**Protein translocase subunit SECA1, chloroplastic (SECA1) in Arabidopsis thaliana**

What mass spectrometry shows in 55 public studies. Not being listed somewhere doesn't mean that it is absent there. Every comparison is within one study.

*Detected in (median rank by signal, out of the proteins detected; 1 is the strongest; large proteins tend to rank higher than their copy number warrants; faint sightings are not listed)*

- seedling (Arabidopsis thaliana with Actinacidiphila cocklensis); no. 600 of 2400 (1 study)
- seedling (Arabidopsis thaliana with Actinacidiphila bryophytorum); no. 630 of 2400 (1 study)
- rosette; no. 810 of 3100 (4 studies, 720 to 1000)
- shoot; no. 970 of 4400 (5 studies, 710 to 3500)
- seedling; no. 970 of 4300 (15 studies, middle half 510 to 1300)
- leaf; no. 770 of 2500 (15 studies, middle half 530 to 970)
- whole plant; no. 1100 of 4600 (5 studies, 520 to 2700)
- leaf epidermis (Arabidopsis thaliana with Fusarium graminearum); no. 1200 of 3600 (1 study)
- root; no. 1400 of 4700 (2 studies, 880 to 1800)
- leaf epidermis; no. 1300 of 3700 (1 study)
- cell suspension culture; no. 2000 of 4800 (1 study)
- seed; no. 3600 of 7800 (1 study)

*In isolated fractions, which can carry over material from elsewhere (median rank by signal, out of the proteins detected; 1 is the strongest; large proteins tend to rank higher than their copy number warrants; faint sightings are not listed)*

- leaf, chloroplasts; no. 95 of 1400 (1 study)
- leaf, ammonium sulfate fraction; no. 120 of 1300 (1 study)
- leaf nuclei, nuclear extract; no. 140 of 1600 (1 study)
- leaf, thylakoid BN-PAGE band 1; no. 82 of 460 (1 study)
- leaf, thylakoid BN-PAGE band 2; no. 100 of 440 (1 study)
- thylakoid, stroma lamellae; no. 100 of 410 (1 study)
- chloroplasts; no. 520 of 3700 (1 study)
- shoot, thylakoids; no. 460 of 2600 (1 study)
- cotyledon, soluble fraction; no. 440 of 1800 (1 study)
- leaf, thylakoid membranes; no. 480 of 2000 (1 study)

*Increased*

- seedlings of Arabidopsis thaliana Col-0 | clpc1 mutant vs wild type | 1.6x (n=3)
- whole seedlings of Arabidopsis thaliana Col-0 grown 3 days in the dark | 24 h white light vs 0 h (etiolated) | 4.4x (n=3)
- whole seedlings of Arabidopsis thaliana Col-0 grown 3 days in the dark | 48 h white light vs 0 h (etiolated) | 8.6x (n=3)
- whole seedlings of Arabidopsis thaliana Col-0 grown 3 days in the dark | 72 h white light vs 0 h (etiolated) | 8.3x (n=3)
- whole seedlings of Arabidopsis thaliana Col-0 grown 3 days in the dark | 96 h white light vs 0 h (etiolated) | 9.1x (n=3)
- Arabidopsis thaliana cell suspension cultures | light-grown vs dark-grown | 2x (n=4)

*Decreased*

- leaves of Arabidopsis thaliana | amiNAA10 knockdown vs wild type | 1.6x (n=3)
- seedlings of Arabidopsis thaliana Col-0 | 150 mM NaCl for 2 days vs untreated, in Col-0 | 1.7x (n=3)
- 6-day-old Arabidopsis thaliana Col-0 seedlings | lincomycin vs untreated, in Col-0 | 2.3x (n=3)
- Arabidopsis thaliana Col-0 plants | carbon starvation vs control with carbon | 1.6x (n=4)
- Arabidopsis thaliana Col-0 plants | nitrogen starvation vs control with nitrogen | 1.8x (n=4)
- Arabidopsis thaliana plants | carbon starvation vs control with carbon, in atg5 knockout | 1.7x (n=4)
- Arabidopsis thaliana plants | nitrogen starvation vs control with nitrogen, in atg5 knockout | 1.9x (n=4); this study has 3 more such comparisons

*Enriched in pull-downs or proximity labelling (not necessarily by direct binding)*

- anti-GFP pull-downs from three-week-old Arabidopsis thaliana plants | SWP73B-YFP pull-down vs YFP-only control | 2.7x (n=6)